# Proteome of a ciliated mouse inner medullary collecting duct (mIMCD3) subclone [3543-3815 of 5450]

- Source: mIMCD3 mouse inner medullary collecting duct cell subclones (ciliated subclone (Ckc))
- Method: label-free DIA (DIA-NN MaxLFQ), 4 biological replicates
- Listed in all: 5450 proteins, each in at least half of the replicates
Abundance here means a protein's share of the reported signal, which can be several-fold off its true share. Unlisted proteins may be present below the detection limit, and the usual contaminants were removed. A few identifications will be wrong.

Prim2 [P33610]: 25 ppm; Kif15 [Q6P9L6]: 25 ppm; Mief1 [Q8BGV8]: 25 ppm; Bnip1 [Q6QD59]: 25 ppm; Ndufaf3 [Q9JKL4]: 25 ppm; Chuk [Q60680]: 25 ppm; Cdc26 [Q99JP4]: 25 ppm; Suz12 [Q80U70]: 25 ppm.
Adam9 [Q61072]: 25 ppm; Csrp1 [P97315]: 25 ppm; Aldh3a2 [P47740]: 25 ppm; Slc12a9 [Q99MR3]: 25 ppm; Nsun5 [Q8K4F6]: 25 ppm; Hras [Q61411]: 25 ppm; Fbxo38 [Q8BMI0]: 25 ppm; Lactb [Q9EP89]: 25 ppm.
Mphosph8 [Q3TYA6]: 25 ppm; Irs1 [P35569]: 25 ppm; Tk2 [Q9R088]: 25 ppm; Cep170b [Q80U49]: 25 ppm; Amotl2 [Q8K371]: 25 ppm; Dhx33 [Q80VY9]: 25 ppm; Vps52 [Q8C754]: 25 ppm; Nmd3 [Q99L48]: 25 ppm.
Haus7 [Q8BKT8]: 25 ppm; Chmp3 [Q9CQ10]: 25 ppm; Mpp7 [Q8BVD5]: 25 ppm; Surf1 [P09925]: 25 ppm; Kctd10 [Q922M3]: 25 ppm; Mrpl32 [Q9DCI9]: 25 ppm; Dysf [Q9ESD7]: 25 ppm; Septin4 [P28661]: 25 ppm.
Aftph [Q80WT5]: 25 ppm; Irf3 [P70671]: 25 ppm; Setd2 [E9Q5F9]: 25 ppm; Rptor [Q8K4Q0]: 25 ppm; Avl9 [Q80U56]: 25 ppm; Exoc8 [Q6PGF7]: 25 ppm; Thada [A8C756]: 25 ppm; Trmt10c [Q3UFY8]: 24 ppm.
Rmdn3 [Q3UJU9]: 24 ppm; Ssna1 [Q9JJ94]: 24 ppm; Mavs [Q8VCF0]: 24 ppm; Fcf1 [Q9CTH6]: 24 ppm; Eral1 [Q9CZU4]: 24 ppm; Rpp38 [Q80UU2]: 24 ppm; Med24 [Q99K74]: 24 ppm; Orc3 [Q9JK30]: 24 ppm.
Trappc13 [Q3TIR1]: 24 ppm; Ranbp9 [P69566]: 24 ppm; Pcsk9 [Q80W65]: 24 ppm; Dcaf5 [Q80T85]: 24 ppm; Kdm2a [P59997]: 24 ppm; Akap8l [Q9R0L7]: 24 ppm; Vwa5a [Q99KC8]: 24 ppm; Lrrc8a [Q80WG5]: 24 ppm.
Morc3 [F7BJB9]: 24 ppm; Ggps1 [Q9WTN0]: 24 ppm; Rbm34 [Q8C5L7]: 24 ppm; Tax1bp3 [Q9DBG9]: 24 ppm; Gnl3l [Q6PGG6]: 24 ppm; Noct [O35710]: 24 ppm; Tor1a [Q9ER39]: 24 ppm; Snx17 [Q8BVL3]: 24 ppm.
Coq4 [Q8BGB8]: 24 ppm; Septin10 [Q8C650]: 24 ppm; Rab3a [P63011]: 24 ppm; Haus1 [Q8BHX1]: 24 ppm; Inip [Q3TXT3]: 24 ppm; Nrde2 [Q80XC6]: 24 ppm; Mbtd1 [Q6P5G3]: 24 ppm; Ankrd28 [Q505D1]: 24 ppm.
Bacc1 [Q9DCT6]: 24 ppm; Knstrn [Q9D9Z1]: 24 ppm; Dapk3 [O54784]: 24 ppm; Txnip [Q8BG60]: 24 ppm; Dbr1 [Q923B1]: 24 ppm; Fam234a [Q8C0Z1]: 24 ppm; Tnrc6a [Q3UHK8]: 24 ppm; Utp6 [Q8VCY6]: 24 ppm.
Rprd1a [Q8VDS4]: 24 ppm; Wdr26 [Q8C6G8]: 24 ppm; Naaa [Q9D7V9]: 24 ppm; Acp2 [P24638]: 24 ppm; Slc30a7 [Q9JKN1]: 24 ppm; D17h6s53e [Q9Z1R4]: 24 ppm; Atn1 [O35126]: 24 ppm; Tle3 [Q08122]: 24 ppm.
Camk2g [Q923T9]: 24 ppm; Adprh [P54923]: 24 ppm; Cript [O70333]: 24 ppm; Suox [Q8R086]: 24 ppm; Abraxas2 [Q3TCJ1]: 24 ppm; Tsen34 [Q8BMZ5]: 24 ppm; Pacs1 [Q8K212]: 24 ppm; Fam177a1 [Q8BR63]: 24 ppm, found in 3 of 4.
Fah [P35505]: 24 ppm, found in 3 of 4; Gltp [Q9JL62]: 24 ppm; Pip4k2a [O70172]: 24 ppm; Prmt6 [Q6NZB1]: 24 ppm; Uckl1 [Q91YL3]: 24 ppm; Fig4 [Q91WF7]: 24 ppm; Sfr1 [Q8BP27]: 24 ppm; Notch1 [Q01705]: 24 ppm.
Abitram [Q80ZQ9]: 24 ppm; Ppif [Q99KR7]: 24 ppm; Tacc1 [Q6Y685]: 24 ppm; Yrdc [Q3U5F4]: 24 ppm; Arrdc1 [Q99KN1]: 24 ppm; Kri1 [Q8VDQ9]: 24 ppm; Grk2 [Q99MK8]: 24 ppm; Osbpl2 [Q8BX94]: 24 ppm.
Mtch1 [Q791T5]: 24 ppm; Ca13 [Q9D6N1]: 24 ppm; Il6st [Q00560]: 24 ppm; Ica1 [P97411]: 24 ppm; Atp5mj [P56379]: 24 ppm; Mrpl57 [Q9CQF8]: 24 ppm; Mlec [Q6ZQI3]: 24 ppm; Sort1 [Q6PHU5]: 24 ppm.
Cst3 [P21460]: 24 ppm; Ptpmt1 [Q66GT5]: 24 ppm; Pcbp4 [P57724]: 24 ppm; Zfyve16 [Q80U44]: 24 ppm; Sirt5 [Q8K2C6]: 24 ppm; Cyp20a1 [Q8BKE6]: 23 ppm; Nek9 [Q8K1R7]: 23 ppm; Abhd17b [Q7M759]: 23 ppm.
Pak4 [Q8BTW9]: 23 ppm; Gnpda1 [O88958]: 23 ppm; Orc2 [Q60862]: 23 ppm; Aplf [Q9D842]: 23 ppm; Atg16l1 [Q8C0J2]: 23 ppm; Mis12 [Q9CY25]: 23 ppm; Ptpra [P18052]: 23 ppm; Ube2d1 [P61080]: 23 ppm.
Fgd3 [O88842]: 23 ppm; Clu [Q06890]: 23 ppm; Wdr54 [Q9R0D8]: 23 ppm; Rgl3 [Q3UYI5]: 23 ppm; Rab3ip [Q68EF0]: 23 ppm; Ift140 [E9PY46]: 23 ppm; Saal1 [Q9D2C2]: 23 ppm; Ptpn6 [P29351]: 23 ppm.
Rps19bp1 [Q8C6B9]: 23 ppm; Phf14 [Q9D4H9]: 23 ppm; Mcat [Q8R3F5]: 23 ppm; Ltbp3 [Q61810]: 23 ppm; Pno1 [Q9CPS7]: 23 ppm; Usp54 [Q8BL06]: 23 ppm; Otud6b [Q8K2H2]: 23 ppm; Mcm3ap [Q9WUU9]: 23 ppm.
Podxl [Q9R0M4]: 23 ppm; Scoc [Q78YZ6]: 23 ppm; Cog1 [Q9Z160]: 23 ppm; Hcfc2 [Q9D968]: 23 ppm; Ncoa3 [O09000]: 23 ppm; Phf23 [Q8BSN5]: 23 ppm; Mrm3 [Q5ND52]: 23 ppm; Tmem63a [Q91YT8]: 23 ppm.
Psmb8 [P28063]: 23 ppm; Slc12a7 [Q9WVL3]: 23 ppm; Ccnt1 [Q9QWV9]: 23 ppm; Spdl1 [Q923A2]: 23 ppm; Gtf2h2 [Q9JIB4]: 23 ppm; Tspan9 [Q8BJU2]: 23 ppm; Arid4b [A2CG63]: 23 ppm; Nradd [Q8CJ26]: 23 ppm.
Ino80b [Q99PT3]: 23 ppm; Elmo2 [Q8BHL5]: 23 ppm; Sgf29 [Q9DA08]: 23 ppm; Polr2j [O08740]: 23 ppm; Tprg1l [Q9DBS2]: 23 ppm; Aptx [Q7TQC5]: 23 ppm; Jag1 [Q9QXX0]: 23 ppm; Cactin [Q9CS00]: 23 ppm.
Ipo8 [Q7TMY7]: 23 ppm; Eaf1 [Q9D4C5]: 23 ppm; Wwp2 [Q9DBH0]: 23 ppm; Exd2 [Q8VEG4]: 23 ppm; Osbpl1a [Q91XL9]: 23 ppm; Rbm38 [Q62176]: 23 ppm; Nbeal2 [Q6ZQA0]: 23 ppm; Map1lc3a [Q91VR7]: 23 ppm.
Leng8 [Q8CBY3]: 23 ppm; Trub2 [Q91WG3]: 23 ppm; Ciao2b [Q9D187]: 23 ppm; Kdm4a [Q8BW72]: 23 ppm; Inppl1 [Q6P549]: 23 ppm; Pkp4 [Q68FH0]: 23 ppm; Ifrd1 [P19182]: 23 ppm; Ckap5 [A2AGT5]: 23 ppm.
Icoslg [Q9JHJ8]: 23 ppm; Ndufb5 [Q9CQH3]: 23 ppm; Malsu1 [Q9CWV0]: 23 ppm; Rin1 [Q921Q7]: 23 ppm; Fam91a1 [Q3UVG3]: 23 ppm; Cert1 [Q9EQG9]: 22 ppm; Ovca2 [Q9D7E3]: 22 ppm; Nme3 [Q9WV85]: 22 ppm.
Pml [Q60953]: 22 ppm; Get4 [Q9D1H7]: 22 ppm; Sirt2 [Q8VDQ8]: 22 ppm; Bloc1s5 [Q8R015]: 22 ppm; Pla2g4a [P47713]: 22 ppm; Rnaseh2a [Q9CWY8]: 22 ppm; Brd1 [G5E8P1]: 22 ppm; Ppp5c [Q60676]: 22 ppm.
Gins2 [Q9D600]: 22 ppm; Atpaf2 [Q91YY4]: 22 ppm; Peak1 [Q69Z38]: 22 ppm; Lars2 [Q8VDC0]: 22 ppm; Rbm12b2 [Q66JV4]: 22 ppm; Limch1 [Q3UH68]: 22 ppm; Rwdd1 [Q9CQK7]: 22 ppm; Ctu2 [Q3U308]: 22 ppm.
Elmo3 [Q8BYZ7]: 22 ppm; Tinagl1 [Q99JR5]: 22 ppm; Gnpda2 [Q9CRC9]: 22 ppm; Pbrm1 [Q8BSQ9]: 22 ppm; Guk1 [Q64520]: 22 ppm; Mpi [Q924M7]: 22 ppm; Casp2 [P29594]: 22 ppm; Katnal1 [Q8K0T4]: 22 ppm.
Kat5 [Q8CHK4]: 22 ppm; Camk1 [Q91YS8]: 22 ppm; Vps4a [Q8VEJ9]: 22 ppm; Ppp2r5b [Q6PD28]: 22 ppm; Aff1 [O88573]: 22 ppm; Dhrs13 [Q5SS80]: 22 ppm; Arfrp1 [Q8BXL7]: 22 ppm; Lpcat2 [Q8BYI6]: 22 ppm.
Sardh [Q99LB7]: 22 ppm; Nedd8 [P29595]: 22 ppm; Mrrf [Q9D6S7]: 22 ppm; Cxxc1 [Q9CWW7]: 22 ppm; Egln1 [Q91YE3]: 22 ppm; Gpatch4 [Q3TFK5]: 22 ppm; Ephb4 [P54761]: 22 ppm; Ift27 [Q9D0P8]: 22 ppm.
Smn1 [P97801]: 22 ppm; Klhdc4 [Q921I2]: 22 ppm; Sorl1 [O88307]: 22 ppm; Trim35 [Q8C006]: 22 ppm; Kirrel1 [Q80W68]: 22 ppm; Uxt [Q9WTZ0]: 22 ppm; Ykt6 [Q9CQW1]: 22 ppm; Clk3 [O35492]: 22 ppm.
Tubb2a [Q7TMM9]: 22 ppm; Nmi [O35309]: 22 ppm; Rpusd4 [Q9CWX4]: 22 ppm; Actr5 [Q80US4]: 22 ppm; Washc4 [Q3UMB9]: 22 ppm; Bag4 [Q8CI61]: 22 ppm; Spice1 [Q8C804]: 22 ppm; Slc38a1 [Q8K2P7]: 22 ppm.
Trip12 [G5E870]: 22 ppm; Gtpbp8 [Q9CY28]: 22 ppm; Smarcd1 [Q61466]: 22 ppm; Bub1b [Q9Z1S0]: 22 ppm; Appl1 [Q8K3H0]: 22 ppm; Polr1f [Q78WZ7]: 22 ppm; Akt1 [P31750]: 22 ppm; Psen1 [P49769]: 22 ppm.
Swap70 [Q6A028]: 22 ppm; Acd [Q5EE38]: 22 ppm; Caap1 [Q8VDY9]: 22 ppm; Dync2li1 [Q8K0T2]: 22 ppm; Slc1a5 [P51912]: 22 ppm; Meis2/Meis1 [P97367]: 22 ppm; Rabggtb [P53612]: 22 ppm; Cmas [Q99KK2]: 22 ppm.
Cdc34 [Q8CFI2]: 22 ppm.